Title: Arhgdia (Rho GDP-dissociation inhibitor 1), Cricetulus griseus

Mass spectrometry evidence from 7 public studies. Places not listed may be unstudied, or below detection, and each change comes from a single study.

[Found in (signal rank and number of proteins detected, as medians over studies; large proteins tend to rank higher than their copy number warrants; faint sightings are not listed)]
- V79 cells: rank 45 of 2200 (1 study)
- CHO cells: rank 34 of 1100 (1 study)
- CHO-K1 cells: rank 92 of 3700 (4 studies, 37 to 300)
- CHO-K1GS cells: rank 340 of 4700 (1 study)

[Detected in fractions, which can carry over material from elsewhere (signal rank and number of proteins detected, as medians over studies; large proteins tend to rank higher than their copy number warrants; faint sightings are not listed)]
- CHO cells, culture medium: rank 180 of 1400 (1 study)

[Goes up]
- non-antibody-producing CHO-K1GS cells grown in shake-flask culture | stationary phase (168 h) vs exponential growth phase (96 h) | 1.6× (n=4)

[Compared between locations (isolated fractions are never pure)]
- Cricetulus griseus CHO-K1 cells | small extracellular vesicles vs soluble host cell protein, late death phase | 7.3× lower (n=2)